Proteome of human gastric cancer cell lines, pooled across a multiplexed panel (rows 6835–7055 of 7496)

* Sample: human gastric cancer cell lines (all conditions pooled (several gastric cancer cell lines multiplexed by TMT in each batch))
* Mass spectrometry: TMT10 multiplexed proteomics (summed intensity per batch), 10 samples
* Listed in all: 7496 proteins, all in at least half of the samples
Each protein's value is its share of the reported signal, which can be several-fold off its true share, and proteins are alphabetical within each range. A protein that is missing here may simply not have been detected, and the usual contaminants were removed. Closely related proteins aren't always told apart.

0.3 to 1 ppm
* ABHD3 – Phospholipase ABHD3
* ABO – Histo-blood group ABO system transferase
* AGO3 – Protein argonaute-3
* AHDC1 – Transcription factor Gibbin
* AJUBA – LIM domain-containing protein ajuba
* ALDOB – Fructose-bisphosphate aldolase B
* ALS2 – Alsin
* AMIGO2 – Amphoterin-induced protein 2
* AMOTL1 – Angiomotin-like protein 1
* ANAPC13 – Anaphase-promoting complex subunit 13
* AOC1 – Diamine oxidase [copper-containing]
* AP1S2 – AP-1 complex subunit sigma-2
* APOBEC3F – DNA dC->dU-editing enzyme APOBEC-3F
* ARHGAP26 – Rho GTPase-activating protein 26
* ARID5B – AT-rich interactive domain-containing protein 5B
* ARL5A/ARL5B – ADP-ribosylation factor-like protein 5A
* ATG2A – Autophagy-related protein 2 homolog A
* ATL1 – Atlastin-1
* AZGP1 – Zinc-alpha-2-glycoprotein
* B4GALT7 – Beta-1,4-galactosyltransferase 7
* BACE2 – Beta-secretase 2
* BARD1 – BRCA1-associated RING domain protein 1
* BRD9 – Bromodomain-containing protein 9
* C11orf52 – Uncharacterized protein C11orf52
* C16orf87 – UPF0547 protein C16orf87
* CARD19 – Caspase recruitment domain-containing protein 19
* CASP1 – Caspase-1
* CASP8AP2 – CASP8-associated protein 2
* CCDC71 – Coiled-coil domain-containing protein 71
* CCNDBP1 – Cyclin-D1-binding protein 1
* CD70 – CD70 antigen
* CDC42EP2 – Cdc42 effector protein 2
* CEBPG – CCAAT/enhancer-binding protein gamma
* CENPI – Centromere protein I
* CENPN – Centromere protein N
* CHD9 – Chromodomain-helicase-DNA-binding protein 9
* CHPF2 – Chondroitin sulfate glucuronyltransferase
* CHSY1 – Chondroitin sulfate synthase 1
* CLCN5 – H(+)/Cl(-) exchange transporter 5
* CLMP – CXADR-like membrane protein
* CLN8 – Protein CLN8
* CLTCL1 – Clathrin heavy chain 2
* CNKSR1 – Connector enhancer of kinase suppressor of ras 1
* CNTN1 – Contactin-1
* CNTNAP1 – Contactin-associated protein 1
* COPS9 – COP9 signalosome complex subunit 9
* CPEB2/CPEB3 – Cytoplasmic polyadenylation element-binding protein 2
* CTAG1A – Cancer/testis antigen 1
* CUEDC2 – CUE domain-containing protein 2
* CUL7 – Cullin-7
* CYP1B1 – Cytochrome P450 1B1
* CYTH3 – Cytohesin-3
* DDX60L – Probable ATP-dependent RNA helicase DDX60-like
* DFFB – DNA fragmentation factor subunit beta
* DHDDS – Dehydrodolichyl diphosphate synthase complex subunit DHDDS
* DHRS13 – Dehydrogenase/reductase SDR family member 13
* DNAAF2 – Protein kintoun
* DPYD – Dihydropyrimidine dehydrogenase [NADP(+)]
* DTL – Denticleless protein homolog
* ECM1 – Extracellular matrix protein 1
* EDEM2 – ER degradation-enhancing alpha-mannosidase-like protein 2
* EDRF1 – Erythroid differentiation-related factor 1
* EHF – ETS homologous factor
* ENTR1 – Endosome-associated-trafficking regulator 1
* EPC2 – Enhancer of polycomb homolog 2
* FAM219A – Protein FAM219A
* FBN1 – Fibrillin-1
* FBXO30 – F-box only protein 30
* FBXW8 – F-box/WD repeat-containing protein 8
* FEZ2 – Fasciculation and elongation protein zeta-2
* FIG4 – Polyphosphoinositide phosphatase
* FIGNL1 – Fidgetin-like protein 1
* FLCN – Folliculin
* FOXA1 – Hepatocyte nuclear factor 3-alpha
* GGNBP2 – Gametogenetin-binding protein 2
* GGT7 – Glutathione hydrolase 7
* GJB1 – Gap junction beta-1 protein
* GJB2 – Gap junction beta-2 protein
* GJB3 – Gap junction beta-3 protein
* GRB10 – Growth factor receptor-bound protein 10
* GSTM2 – Glutathione S-transferase Mu 2
* GSTT2B/GSTT2 – Glutathione S-transferase theta-2B
* GTPBP8 – GTP-binding protein 8
* HASPIN – Serine/threonine-protein kinase haspin
* HDAC4 – Histone deacetylase 4
* HFE – Hereditary hemochromatosis protein
* HNF1A – Hepatocyte nuclear factor 1-alpha
* HOMER1 – Homer protein homolog 1
* HSD11B2 – 11-beta-hydroxysteroid dehydrogenase type 2
* IMMP1L – Mitochondrial inner membrane protease subunit 1
* INAVA – Innate immunity activator protein
* INPP4A – Inositol polyphosphate-4-phosphatase type I A
* ITPRIP – Inositol 1,4,5-trisphosphate receptor-interacting protein
* ITPRIPL2 – Inositol 1,4,5-trisphosphate receptor-interacting protein-like 2
* KAT6A – Histone acetyltransferase KAT6A
* KDELR3 – ER lumen protein-retaining receptor 3
* KXD1 – KxDL motif-containing protein 1
* L3HYPDH – Trans-3-hydroxy-L-proline dehydratase
* LCOR – Ligand-dependent corepressor
* LPIN2 – Phosphatidate phosphatase LPIN2
* LRP8 – Low-density lipoprotein receptor-related protein 8
* LY75 – Lymphocyte antigen 75
* MACC1 – Metastasis-associated in colon cancer protein 1
* MAGEA1 – Melanoma-associated antigen 1
* MAN2B2 – Epididymis-specific alpha-mannosidase
* MAPK7 – Mitogen-activated protein kinase 7
* MAZ – Myc-associated zinc finger protein
* MBIP – MAP3K12-binding inhibitory protein 1
* MBOAT1 – Membrane-bound glycerophospholipid O-acyltransferase 1
* MFSD6 – Major facilitator superfamily domain-containing protein 6
* Mgu – Uroporphyrinogen-III synthase
* MMS22L – Protein MMS22-like
* MREG – Melanoregulin
* MTFMT – Methionyl-tRNA formyltransferase, mitochondrial
* MX2 – Interferon-induced GTP-binding protein Mx2
* MYC – Myc proto-oncogene protein
* NCR3LG1 – Natural cytotoxicity triggering receptor 3 ligand 1
* NDUFA4L2 – NADH dehydrogenase [ubiquinone] 1 alpha subcomplex subunit 4-like 2
* NFKBIB – NF-kappa-B inhibitor beta
* NHS – Actin remodeling regulator NHS
* NIPA1 – Magnesium transporter NIPA1
* NKIRAS2 – NF-kappa-B inhibitor-interacting Ras-like protein 2
* NOCT – Nocturnin
* NRGN – Neurogranin
* ORC6 – Origin recognition complex subunit 6
* OSBPL5 – Oxysterol-binding protein-related protein 5
* PALM3 – Paralemmin-3
* PAN2 – PAN2-PAN3 deadenylation complex catalytic subunit PAN2
* PARP12 – Protein mono-ADP-ribosyltransferase PARP12
* PARVB – Beta-parvin
* PCGF2 – Polycomb group RING finger protein 2
* PDZRN3 – E3 ubiquitin-protein ligase PDZRN3
* PGS1 – CDP-diacylglycerol--glycerol-3-phosphate 3-phosphatidyltransferase, mitochondrial
* PHF12 – PHD finger protein 12
* PHF20L1 – PHD finger protein 20-like protein 1
* PI4KB – Phosphatidylinositol 4-kinase beta
* PIGA – Phosphatidylinositol N-acetylglucosaminyltransferase subunit A
* PLD2 – Phospholipase D2
* PLXNB1 – Plexin-B1
* PNPLA2 – Patatin-like phospholipase domain-containing protein 2
* PODXL2 – Podocalyxin-like protein 2
* POLE2 – DNA polymerase epsilon subunit 2
* PPP3CB – Serine/threonine-protein phosphatase 2B catalytic subunit beta isoform
* PPP3CC – Serine/threonine-protein phosphatase 2B catalytic subunit gamma isoform
* PRDM15 – PR domain zinc finger protein 15
* PRELID3B – PRELI domain containing protein 3B
* PRKAB2 – 5'-AMP-activated protein kinase subunit beta-2
* PRKAG2 – 5'-AMP-activated protein kinase subunit gamma-2
* PRRG1 – Transmembrane gamma-carboxyglutamic acid protein 1
* PTS – 6-pyruvoyl tetrahydrobiopterin synthase
* RAB19 – Ras-related protein Rab-19
* RAB3IP – Rab-3A-interacting protein
* RAD1 – Cell cycle checkpoint protein RAD1
* RAD9A – Cell cycle checkpoint control protein RAD9A
* RAVER2 – Ribonucleoprotein PTB-binding 2
* RB1CC1 – RB1-inducible coiled-coil protein 1
* RBKS – Ribokinase
* RBL1 – Retinoblastoma-like protein 1
* RCHY1 – RING finger and CHY zinc finger domain-containing protein 1
* RFFL – E3 ubiquitin-protein ligase rififylin
* RMI1 – RecQ-mediated genome instability protein 1
* RNF139 – E3 ubiquitin-protein ligase RNF139
* ROR1 – Inactive tyrosine-protein kinase transmembrane receptor ROR1
* RRN3 – RNA polymerase I-specific transcription initiation factor RRN3
* RUFY2 – RUN and FYVE domain-containing protein 2
* RUFY3 – Protein RUFY3
* SARM1 – NAD(+) hydrolase SARM1
* SASH1 – SAM and SH3 domain-containing protein 1
* SEC14L2 – SEC14-like protein 2
* SECISBP2L – Selenocysteine insertion sequence-binding protein 2-like
* SEMA3C – Semaphorin-3C
* SERGEF – Secretion-regulating guanine nucleotide exchange factor
* SGK2 – Serine/threonine-protein kinase Sgk2
* SLC16A7 – Monocarboxylate transporter 2
* SLC23A2 – Solute carrier family 23 member 2
* SLC25A30/SLC25A14 – Kidney mitochondrial carrier protein 1
* SLC39A4 – Zinc transporter ZIP4
* SLC4A4 – Electrogenic sodium bicarbonate cotransporter 1
* SMYD2 – N-lysine methyltransferase SMYD2
* SPANXB1 – Sperm protein associated with the nucleus on the X chromosome B1
* STS – Steryl-sulfatase
* STX2 – Syntaxin-2
* SUPT20H – Transcription factor SPT20 homolog
* SYNE3 – Nesprin-3
* SYNJ2 – Synaptojanin-2
* TADA2B – Transcriptional adapter 2-beta
* TAF5L – TAF5-like RNA polymerase II p300/CBP-associated factor-associated factor 65 kDa subunit 5L
* TARS3 – Threonine--tRNA ligase 2, cytoplasmic
* TGFBR3 – Transforming growth factor beta receptor type 3
* TMEM127 – Transmembrane protein 127
* TMPRSS4 – Transmembrane protease serine 4
* TNRC6A – Trinucleotide repeat-containing gene 6A protein
* TPCN1 – Two pore channel protein 1
* TPST1 – Protein-tyrosine sulfotransferase 1
* TRIM11 – E3 ubiquitin-protein ligase TRIM11
* TRMT13 – tRNA:m(4)X modification enzyme TRM13 homolog
* TSEN15 – tRNA-splicing endonuclease subunit Sen15
* TSKU – Tsukushi
* TUBGCP6 – Gamma-tubulin complex component 6
* UBXN8 – UBX domain-containing protein 8
* ULK3 – Serine/threonine-protein kinase ULK3
* USP54 – Ubiquitin carboxyl-terminal hydrolase 54
* VPS37A – Vacuolar protein sorting-associated protein 37A
* VWA1 – von Willebrand factor A domain-containing protein 1
* VWA5A – von Willebrand factor A domain-containing protein 5A
* WDCP – WD repeat and coiled-coil-containing protein
* WDR41 – WD repeat-containing protein 41
* WDR45 – WD repeat domain phosphoinositide-interacting protein 4
* WWC1 – Protein KIBRA
* YAE1 – Protein YAE1 homolog
* ZBTB2 – Zinc finger and BTB domain-containing protein 2
* ZFP30 – Zinc finger protein 30 homolog
* ZFP36L1 – mRNA decay activator protein ZFP36L1
* ZNF14/ZNF699 – Zinc finger protein 14
* ZNF24 – Zinc finger protein 24
* ZNF3 – Zinc finger protein 3
* ZNF48 – Zinc finger protein 48
* ZNF668 – Zinc finger protein 668
* ZNF845 – Zinc finger protein 845
* ZNHIT3 – Zinc finger HIT domain-containing protein 3
* ZWINT – Outer kinetochore KNL1 complex subunit ZWINT